**CTHT_0021690 – Acetyl-CoA carboxylase-like protein, Chaetomium thermophilum**

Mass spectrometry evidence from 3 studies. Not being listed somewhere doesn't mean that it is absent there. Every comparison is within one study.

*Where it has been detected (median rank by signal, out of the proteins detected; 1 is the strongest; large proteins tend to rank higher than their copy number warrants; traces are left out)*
• mycelium — rank 36 of 3700 (1 study)
• cultured cells — rank 370 of 5000 (1 study)

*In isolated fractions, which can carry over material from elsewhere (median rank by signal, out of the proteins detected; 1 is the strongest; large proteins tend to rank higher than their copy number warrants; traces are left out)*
• cultured cells, high-molecular-weight SEC fractions — rank 81 of 3000 (1 study)